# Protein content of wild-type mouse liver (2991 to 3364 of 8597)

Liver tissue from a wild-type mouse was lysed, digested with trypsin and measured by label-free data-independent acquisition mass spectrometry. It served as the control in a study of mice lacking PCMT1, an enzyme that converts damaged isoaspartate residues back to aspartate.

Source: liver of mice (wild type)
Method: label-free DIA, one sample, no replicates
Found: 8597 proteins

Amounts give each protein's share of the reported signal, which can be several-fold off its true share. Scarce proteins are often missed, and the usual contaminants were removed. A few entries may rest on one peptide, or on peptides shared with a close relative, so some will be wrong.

rank,gene,protein name,amount (ppm)
2991,Supv3l1,"ATP-dependent RNA helicase SUPV3L1, mitochondrial",28
2992,Znrd2,Protein ZNRD2,28
2993,Hnmt,Histamine N-methyltransferase,28
2994,Drg2,Developmentally-regulated GTP-binding protein 2,28
2995,Spag9,C-Jun-amino-terminal kinase-interacting protein 4,28
2996,Mcm2,DNA replication licensing factor MCM2,28
2997,Snx7,Sorting nexin-7,28
2998,Synm,Synemin,28
2999,Epn1,Epsin-1,28
3000,Abcb6,ATP-binding cassette sub-family B member 6,28
3001,Pet117,"Protein PET117 homolog, mitochondrial",28
3002,Abcb4,Phosphatidylcholine translocator ABCB4,28
3003,Ppme1,Protein phosphatase methylesterase 1,28
3004,Ndst1,Bifunctional heparan sulfate N-deacetylase/N-sulfotransferase 1,28
3005,Mrps12,Small ribosomal subunit protein uS12m,28
3006,Tbc1d15,TBC1 domain family member 15,28
3007,Eif2b5,Translation initiation factor eIF2B subunit epsilon,28
3008,Dync1li1,Cytoplasmic dynein 1 light intermediate chain 1,28
3009,Stag2,Cohesin subunit SA-2,28
3010,Magix,PDZ domain-containing protein MAGIX,28
3011,Gfpt2,Glutamine--fructose-6-phosphate aminotransferase [isomerizing] 2,28
3012,Abcb8,Mitochondrial potassium channel ATP-binding subunit,28
3013,Atp6v1h,V-type proton ATPase subunit H,28
3014,Ptp4a2,Protein tyrosine phosphatase type IVA 2,28
3015,Stim2,Stromal interaction molecule 2,28
3016,Rab43,Ras-related protein Rab-43,28
3017,Lancl1,Glutathione S-transferase LANCL1,28
3018,Abcc9,ATP-binding cassette sub-family C member 9,28
3019,Chd4,Chromodomain-helicase-DNA-binding protein 4,28
3020,Mocs1,Molybdenum cofactor biosynthesis protein 1,28
3021,Yipf4,Protein YIPF4,28
3022,Cav1,Caveolin-1,28
3023,Uap1,UDP-N-acetylhexosamine pyrophosphorylase,28
3024,Mrpl37,Large ribosomal subunit protein mL37,28
3025,Ccdc9,Coiled-coil domain-containing protein 9,28
3026,Oxr1,Oxidation resistance protein 1,28
3027,Ints5,Integrator complex subunit 5,28
3028,Dnajc1,DnaJ homolog subfamily C member 1,28
3029,Dap,Death-associated protein 1,28
3030,Pggt1b,Geranylgeranyl transferase type-1 subunit beta,28
3031,Akt2,RAC-beta serine/threonine-protein kinase,27
3032,Mfn2,Mitofusin-2,27
3033,Mcam,Cell surface glycoprotein MUC18,27
3034,Lrrc47,Leucine-rich repeat-containing protein 47,27
3035,Pex11b,Peroxisomal membrane protein 11B,27
3036,Rab3gap2,Rab3 GTPase-activating protein non-catalytic subunit,27
3037,Ppp2r5a,Serine/threonine-protein phosphatase 2A 56 kDa regulatory subunit alpha isoform,27
3038,Uqcc6,Ubiquinol-cytochrome c reductase complex assembly factor 6,27
3039,Triobp,TRIO and F-actin-binding protein,27
3040,Lsm14a,Protein LSM14 homolog A,27
3041,Pck2,"Phosphoenolpyruvate carboxykinase [GTP], mitochondrial",27
3042,Plec,Plectin,27
3043,Champ1,Chromosome alignment-maintaining phosphoprotein 1,27
3044,Ptgs1,Prostaglandin G/H synthase 1,27
3045,Atpaf2,ATP synthase mitochondrial F1 complex assembly factor 2,27
3046,Naa25,"N-alpha-acetyltransferase 25, NatB auxiliary subunit",27
3047,Cul4b,Cullin-4B,27
3048,Rpa3,Replication protein A 14 kDa subunit,27
3049,Pex11a,Peroxisomal membrane protein 11A,27
3050,Prpf40a,Pre-mRNA-processing factor 40 homolog A,27
3051,Btf3,Transcription factor BTF3,27
3052,Tmtc3,Protein O-mannosyl-transferase TMTC3,27
3053,C4bpa,C4b-binding protein,27
3054,Pdcl3,Phosducin-like protein 3,27
3055,Ifit1,Antiviral innate immune response effector IFIT1,27
3056,Gucy1a1,Guanylate cyclase soluble subunit alpha-1,27
3057,Ceacam2,Cell adhesion molecule CEACAM2,27
3058,Cavin2,Caveolae-associated protein 2,27
3059,Cd82,CD82 antigen,27
3060,Rbsn,Rabenosyn-5,27
3061,Stxbp2,Syntaxin-binding protein 2,27
3062,Ptpn11,Tyrosine-protein phosphatase non-receptor type 11,27
3063,Lzic,Protein LZIC,27
3064,Ccdc22,Coiled-coil domain-containing protein 22,27
3065,P03976,Ig kappa chain V-II region 17S29.1,27
3066,Fbxo22,F-box only protein 22,27
3067,Gosr2,Golgi SNAP receptor complex member 2,27
3068,Arl5a,ADP-ribosylation factor-like protein 5A,27
3069,Uap1l1,UDP-N-acetylhexosamine pyrophosphorylase-like protein 1,27
3070,Borcs5,BLOC-1-related complex subunit 5,27
3071,Eng,Endoglin,27
3072,Arhgef12,Rho guanine nucleotide exchange factor 12,27
3073,Gga1,ADP-ribosylation factor-binding protein GGA1,27
3074,Ube2g2,Ubiquitin-conjugating enzyme E2 G2,27
3075,Vti1b,Vesicle transport through interaction with t-SNAREs homolog 1B,27
3076,Nudt8,Mitochondrial coenzyme A diphosphatase NUDT8,27
3077,Mtres1,Mitochondrial transcription rescue factor 1,27
3078,Ppp6r1,Serine/threonine-protein phosphatase 6 regulatory subunit 1,27
3079,Ubl4a,Ubiquitin-like protein 4A,27
3080,Pex16,Peroxisomal membrane protein PEX16,27
3081,Prpf6,Pre-mRNA-processing factor 6,27
3082,Znf593,Zinc finger protein 593,27
3083,Nt5dc1,5'-nucleotidase domain-containing protein 1,27
3084,Abcf3,ATP-binding cassette sub-family F member 3,27
3085,Uba5,Ubiquitin-like modifier-activating enzyme 5,27
3086,Ighg2b,Immunoglobulin heavy constant gamma 2B,27
3087,Oas1a,2'-5'-oligoadenylate synthase 1A,27
3088,Ppox,Protoporphyrinogen oxidase,27
3089,Q9CRC3,UPF0235 protein C15orf40 homolog,26
3090,Atp6v0a1,V-type proton ATPase 116 kDa subunit a 1,26
3091,Mt1,Metallothionein-1,26
3092,Kif21a,Kinesin-like protein KIF21A,26
3093,Il1rap,Interleukin-1 receptor accessory protein,26
3094,Gbp2,Guanylate-binding protein 2,26
3095,Gtf2a1,Transcription initiation factor IIA subunit 1,26
3096,Fam114a2,Protein FAM114A2,26
3097,Igf2r,Cation-independent mannose-6-phosphate receptor,26
3098,Snf8,Vacuolar-sorting protein SNF8,26
3099,Ptk2,Focal adhesion kinase 1,26
3100,Stx17,Syntaxin-17,26
3101,Ptcd2,"Pentatricopeptide repeat-containing protein 2, mitochondrial",26
3102,Plaa,Phospholipase A-2-activating protein,26
3103,Igf1,Insulin-like growth factor 1,26
3104,Tmem43,Transmembrane protein 43,26
3105,Nek7,Serine/threonine-protein kinase Nek7,26
3106,Trip12,E3 ubiquitin-protein ligase TRIP12,26
3107,Cdkn2aipnl,CDKN2AIP N-terminal-like protein,26
3108,Leo1,RNA polymerase-associated protein LEO1,26
3109,Acp5,Tartrate-resistant acid phosphatase type 5,26
3110,Vps26b,Vacuolar protein sorting-associated protein 26B,26
3111,Slc17a4,Probable small intestine urate exporter,26
3112,Dynlt1,Dynein light chain Tctex-type 1,26
3113,Rasip1,Ras-interacting protein 1,26
3114,Mipep,Mitochondrial intermediate peptidase,26
3115,Cdc5l,Cell division cycle 5-like protein,26
3116,Smarca5,SWI/SNF-related matrix-associated actin-dependent regulator of chromatin subfamily A member 5,26
3117,Strn,Striatin,26
3118,Mmaa,"Methylmalonic aciduria type A homolog, mitochondrial",26
3119,Tapbpl,Tapasin-related protein,26
3120,Golph3,Golgi phosphoprotein 3,26
3121,Dcaf6,DDB1- and CUL4-associated factor 6,26
3122,Aup1,Lipid droplet-regulating VLDL assembly factor AUP1,26
3123,Stxbp3,Syntaxin-binding protein 3,26
3124,Stx12,Syntaxin-12,26
3125,Clec4g,C-type lectin domain family 4 member G,26
3126,Prune2,Protein prune homolog 2,26
3127,Cybc1,Cytochrome b-245 chaperone 1,26
3128,Pcmt1,Protein-L-isoaspartate(D-aspartate) O-methyltransferase,26
3129,Washc5,WASH complex subunit 5,26
3130,Tmem26,Transmembrane protein 26,26
3131,Hnrnpdl,Heterogeneous nuclear ribonucleoprotein D-like,26
3132,Thoc6,THO complex subunit 6 homolog,26
3133,Ctnnbl1,Beta-catenin-like protein 1,26
3134,Fam210a,Protein FAM210A,26
3135,Trappc5,Trafficking protein particle complex subunit 5,26
3136,Pafah1b1,Platelet-activating factor acetylhydrolase IB subunit beta,26
3137,Cacul1,CDK2-associated and cullin domain-containing protein 1,26
3138,Eif2ak2,"Interferon-induced, double-stranded RNA-activated protein kinase",26
3139,Q8VE95,UPF0598 protein C8orf82 homolog,26
3140,Agfg2,Arf-GAP domain and FG repeat-containing protein 2,26
3141,Ptbp3,Polypyrimidine tract-binding protein 3,26
3142,Hip1,Huntingtin-interacting protein 1,26
3143,Lmf2,Lipase maturation factor 2,25
3144,Pld4,5'-3' exonuclease PLD4,25
3145,Bag1,BAG family molecular chaperone regulator 1,25
3146,Acta1,"Actin, alpha skeletal muscle",25
3147,Nae1,NEDD8-activating enzyme E1 regulatory subunit,25
3148,Cadm1,Cell adhesion molecule 1,25
3149,Rnpepl1,Aminopeptidase RNPEPL1,25
3150,Gsk3b,Glycogen synthase kinase-3 beta,25
3151,Commd4,COMM domain-containing protein 4,25
3152,Slc12a7,Solute carrier family 12 member 7,25
3153,Tubb6,Tubulin beta-6 chain,25
3154,Septin8,Septin-8,25
3155,Mesd,LRP chaperone MESD,25
3156,Frg1,Protein FRG1,25
3157,Wdr45b,WD repeat domain phosphoinositide-interacting protein 3,25
3158,Fn3krp,Ketosamine-3-kinase,25
3159,Bag3,BAG family molecular chaperone regulator 3,25
3160,Nlrx1,NLR family member X1,25
3161,Vbp1,Prefoldin subunit 3,25
3162,C1qb,Complement C1q subcomponent subunit B,25
3163,Cdk5,Cyclin-dependent kinase 5,25
3164,Sf3a2,Splicing factor 3A subunit 2,25
3165,Ppp1cc,Serine/threonine-protein phosphatase PP1-gamma catalytic subunit,25
3166,Cisd3,"CDGSH iron-sulfur domain-containing protein 3, mitochondrial",25
3167,Rpa2,Replication protein A 32 kDa subunit,25
3168,Mob4,MOB-like protein phocein,25
3169,Farp1,"FERM, ARHGEF and pleckstrin domain-containing protein 1",25
3170,Vps13c,Intermembrane lipid transfer protein VPS13C,25
3171,Epcam,Epithelial cell adhesion molecule,25
3172,Hint3,Adenosine 5'-monophosphoramidase HINT3,25
3173,Scfd2,Sec1 family domain-containing protein 2,25
3174,Lamtor4,Ragulator complex protein LAMTOR4,25
3175,Metap1d,"Methionine aminopeptidase 1D, mitochondrial",25
3176,Rbm28,RNA-binding protein 28,25
3177,Dph7,Diphthine methyltransferase,25
3178,Znf462,Zinc finger protein 462,25
3179,Cmc2,COX assembly mitochondrial protein 2 homolog,25
3180,Crp,C-reactive protein,25
3181,Slc10a5,Sodium/bile acid cotransporter 5,25
3182,Syvn1,E3 ubiquitin-protein ligase synoviolin,25
3183,Tbc1d23,TBC1 domain family member 23,25
3184,Tmem35b,Transmembrane protein 35B,25
3185,Use1,Vesicle transport protein USE1,25
3186,Col1a2,Collagen alpha-2(I) chain,25
3187,Cdh5,Cadherin-5,25
3188,Eif4e2,Eukaryotic translation initiation factor 4E type 2,25
3189,Tor1a,Torsin-1A,25
3190,Tmem120a,Transmembrane protein 120A,25
3191,Ppm1k,Protein phosphatase Mn(2+)-dependent 1K,25
3192,Farp2,"FERM, ARHGEF and pleckstrin domain-containing protein 2",25
3193,Mrpl9,Large ribosomal subunit protein bL9m,25
3194,Arglu1,Arginine and glutamate-rich protein 1,25
3195,Mtfr1l,Mitochondrial fission regulator 1-like,25
3196,Lig3,DNA ligase 3,25
3197,Acot4,Peroxisomal succinyl-coenzyme A thioesterase,25
3198,Ammecr1l,AMMECR1-like protein,25
3199,Dimt1,Dimethyladenosine transferase,25
3200,Ubr4,E3 ubiquitin-protein ligase UBR4,25
3201,Scamp2,Secretory carrier-associated membrane protein 2,25
3202,Mmab,Corrinoid adenosyltransferase MMAB,25
3203,Osbpl11,Oxysterol-binding protein-related protein 11,25
3204,Lims1,LIM and senescent cell antigen-like-containing domain protein 1,25
3205,Myo18a,Unconventional myosin-XVIIIa,25
3206,Ppat,Amidophosphoribosyltransferase,25
3207,Ppp2r5e,Serine/threonine-protein phosphatase 2A 56 kDa regulatory subunit epsilon isoform,25
3208,Hmox1,Heme oxygenase 1,24
3209,Pnn,Pinin,24
3210,Capn1,Calpain-1 catalytic subunit,24
3211,Stk38,Serine/threonine-protein kinase 38,24
3212,Ppil1,Peptidyl-prolyl cis-trans isomerase-like 1,24
3213,Tmem9b,Transmembrane protein 9B,24
3214,Znf207,BUB3-interacting and GLEBS motif-containing protein ZNF207,24
3215,U2surp,U2 snRNP-associated SURP motif-containing protein,24
3216,Lamtor1,Ragulator complex protein LAMTOR1,24
3217,Ubl5,Ubiquitin-like protein 5,24
3218,Rps6ka3,Ribosomal protein S6 kinase alpha-3,24
3219,Crk,Adapter molecule crk,24
3220,Tor1aip1,Torsin-1A-interacting protein 1,24
3221,Rraga,Ras-related GTP-binding protein A,24
3222,Sparc,SPARC,24
3223,Dctn3,Dynactin subunit 3,24
3224,Deptor,DEP domain-containing mTOR-interacting protein,24
3225,Celf1,CUGBP Elav-like family member 1,24
3226,Mrpl1,Large ribosomal subunit protein uL1m,24
3227,Ror1,Inactive tyrosine-protein kinase transmembrane receptor ROR1,24
3228,Timmdc1,"Complex I assembly factor TIMMDC1, mitochondrial",24
3229,Mrps33,Small ribosomal subunit protein mS33,24
3230,Trir,Telomerase RNA component interacting RNase,24
3231,Alg9,"Alpha-1,2-mannosyltransferase ALG9",24
3232,Hexim1,Protein HEXIM1,24
3233,Mtmr3,"Phosphatidylinositol-3,5-bisphosphate 3-phosphatase MTMR3",24
3234,Trappc11,Trafficking protein particle complex subunit 11,24
3235,Fuom,Fucose mutarotase,24
3236,P06330,Ig heavy chain V region AC38 205.12,24
3237,Apaf1,Apoptotic protease-activating factor 1,24
3238,Lpl,Lipoprotein lipase,24
3239,Enoph1,Enolase-phosphatase E1,24
3240,Thyn1,Thymocyte nuclear protein 1,24
3241,Nup214,Nuclear pore complex protein Nup214,24
3242,Pds5b,Sister chromatid cohesion protein PDS5 homolog B,24
3243,Casp7,Caspase-7,24
3244,Abraxas2,BRISC complex subunit Abraxas 2,24
3245,Epb41l5,Band 4.1-like protein 5,24
3246,Rufy3,Protein RUFY3,24
3247,Timd2,T-cell immunoglobulin and mucin domain-containing protein 2,24
3248,Seh1l,Nucleoporin SEH1,24
3249,Usp7,Ubiquitin carboxyl-terminal hydrolase 7,24
3250,Mrpl34,Large ribosomal subunit protein bL34m,24
3251,Fli1,Friend leukemia integration 1 transcription factor,24
3252,Tom1,Target of Myb1 membrane trafficking protein,24
3253,Timm29,Mitochondrial import inner membrane translocase subunit Tim29,24
3254,Septin10,Septin-10,24
3255,Eloa,Elongin-A,24
3256,F11r,Junctional adhesion molecule A,24
3257,Aip,AH receptor-interacting protein,24
3258,Lss,Lanosterol synthase,24
3259,L2hgdh,"L-2-hydroxyglutarate dehydrogenase, mitochondrial",24
3260,Galns,N-acetylgalactosamine-6-sulfatase,24
3261,Limk2,LIM domain kinase 2,24
3262,Vps52,Vacuolar protein sorting-associated protein 52 homolog,24
3263,Pak1,Serine/threonine-protein kinase PAK 1,24
3264,Gpx7,Glutathione peroxidase 7,24
3265,Msmo1,Methylsterol monooxygenase 1,24
3266,Smarcb1,SWI/SNF-related matrix-associated actin-dependent regulator of chromatin subfamily B member 1,24
3267,B4galnt1,"Beta-1,4 N-acetylgalactosaminyltransferase 1",24
3268,Srr,Serine racemase,24
3269,Rbp2,Retinol-binding protein 2,24
3270,Pcmtd2,Protein-L-isoaspartate O-methyltransferase domain-containing protein 2,24
3271,Sart1,U4/U6.U5 tri-snRNP-associated protein 1,24
3272,Sart3,"Spliceosome associated factor 3, U4/U6 recycling protein",24
3273,Arhgef1,Rho guanine nucleotide exchange factor 1,23
3274,Stab2,Stabilin-2,23
3275,Mocs3,Adenylyltransferase and sulfurtransferase MOCS3,23
3276,Nbea,Neurobeachin,23
3277,Mien1,Migration and invasion enhancer 1,23
3278,Acsl4,Long-chain-fatty-acid--CoA ligase 4,23
3279,Bccip,BRCA2 and CDKN1A-interacting protein,23
3280,Itpr2,"Inositol 1,4,5-trisphosphate-gated calcium channel ITPR2",23
3281,Prrc2a,Protein PRRC2A,23
3282,Mks1,Tectonic-like complex member MKS1,23
3283,Igfbp3,Insulin-like growth factor-binding protein 3,23
3284,Cfdp1,Craniofacial development protein 1,23
3285,Mgat1,"Alpha-1,3-mannosyl-glycoprotein 2-beta-N-acetylglucosaminyltransferase",23
3286,Myo1a,Unconventional myosin-Ia,23
3287,Inpp5f,Phosphatidylinositide phosphatase SAC2,23
3288,Hnrnph2,Heterogeneous nuclear ribonucleoprotein H2,23
3289,L1cam,Neural cell adhesion molecule L1,23
3290,Yipf5,Protein YIPF5,23
3291,Abcb10,"ATP-binding cassette sub-family B member 10, mitochondrial",23
3292,Snx17,Sorting nexin-17,23
3293,Rbm10,RNA-binding protein 10,23
3294,Ppfibp2,Liprin-beta-2,23
3295,Cyp4b1,Cytochrome P450 4B1,23
3296,Huwe1,E3 ubiquitin-protein ligase HUWE1,23
3297,Wdr91,WD repeat-containing protein 91,23
3298,Snap23,Synaptosomal-associated protein 23,23
3299,Emc3,ER membrane protein complex subunit 3,23
3300,Atg5,Autophagy protein 5,23
3301,Smchd1,Structural maintenance of chromosomes flexible hinge domain-containing protein 1,23
3302,Serpina3c,Serine protease inhibitor A3C,23
3303,Edf1,Endothelial differentiation-related factor 1,23
3304,Setd3,Actin-histidine N-methyltransferase,23
3305,Gatm,"Glycine amidinotransferase, mitochondrial",23
3306,Ipo4,Importin-4,23
3307,Scyl1,N-terminal kinase-like protein,23
3308,Rbm26,RNA-binding protein 26,23
3309,Smu1,WD40 repeat-containing protein SMU1,23
3310,Cpsf2,Cleavage and polyadenylation specificity factor subunit 2,23
3311,Galnt2,Polypeptide N-acetylgalactosaminyltransferase 2,23
3312,Maoa,Amine oxidase [flavin-containing] A,23
3313,Sdf4,45 kDa calcium-binding protein,23
3314,Rcn3,Reticulocalbin-3,23
3315,Dynll1,"Dynein light chain 1, cytoplasmic",23
3316,Ap1s1,AP-1 complex subunit sigma-1A,23
3317,Prkaa2,5'-AMP-activated protein kinase catalytic subunit alpha-2,23
3318,Smarcc2,SWI/SNF complex subunit SMARCC2,23
3319,Palld,Palladin,23
3320,Dnajc22,DnaJ homolog subfamily C member 22,23
3321,Clpb,Mitochondrial disaggregase,23
3322,Prkacb,cAMP-dependent protein kinase catalytic subunit beta,23
3323,Postn,Periostin,23
3324,Ostm1,Osteopetrosis-associated transmembrane protein 1,23
3325,Rps6ka1,Ribosomal protein S6 kinase alpha-1,23
3326,Bag5,BAG family molecular chaperone regulator 5,23
3327,Mtrex,Exosome RNA helicase MTR4,22
3328,Pex7,Peroxisomal targeting signal 2 receptor,22
3329,Slco2b1,Solute carrier organic anion transporter family member 2B1,22
3330,Dpp9,Dipeptidyl peptidase 9,22
3331,Slc16a7,Monocarboxylate transporter 2,22
3332,Fads6,Fatty acid desaturase 6,22
3333,Gys2,"Glycogen [starch] synthase, liver",22
3334,Clcc1,Chloride channel CLIC-like protein 1,22
3335,Ankrd17,Ankyrin repeat domain-containing protein 17,22
3336,Tbc1d8b,TBC1 domain family member 8B,22
3337,Fbxo3,F-box only protein 3,22
3338,Tnfaip8l2,Tumor necrosis factor alpha-induced protein 8-like protein 2,22
3339,Dhrs11,Dehydrogenase/reductase SDR family member 11,22
3340,Arrb1,Beta-arrestin-1,22
3341,Med8,Mediator of RNA polymerase II transcription subunit 8,22
3342,Ctsf,Cathepsin F,22
3343,Uxt,Protein UXT,22
3344,Herpud1,Homocysteine-responsive endoplasmic reticulum-resident ubiquitin-like domain member 1 protein,22
3345,Pml,Protein PML,22
3346,Esyt1,Extended synaptotagmin-1,22
3347,Alg11,"GDP-Man:Man(3)GlcNAc(2)-PP-Dol alpha-1,2-mannosyltransferase",22
3348,Rbm33,RNA-binding protein 33,22
3349,Prpf38a,Pre-mRNA-splicing factor 38A,22
3350,Ifit3,Interferon-induced protein with tetratricopeptide repeats 3,22
3351,Cebpb,CCAAT/enhancer-binding protein beta,22
3352,Igfbp4,Insulin-like growth factor-binding protein 4,22
3353,Dock4,Dedicator of cytokinesis protein 4,22
3354,Thtpa,Thiamine-triphosphatase,22
3355,Dhrsx,Polyprenol dehydrogenase,22
3356,Pafah1b3,Platelet-activating factor acetylhydrolase IB subunit alpha1,22
3357,Gmpr2,GMP reductase 2,22
3358,Orm1,Alpha-1-acid glycoprotein 1,22
3359,Brk1,Protein BRICK1,22
3360,Ppp1r13b,Apoptosis-stimulating of p53 protein 1,22
3361,Hax1,HCLS1-associated protein X-1,22
3362,Rock1,Rho-associated protein kinase 1,22
3363,Tymp,Thymidine phosphorylase,22
3364,Sppl2a,Signal peptide peptidase-like 2A,22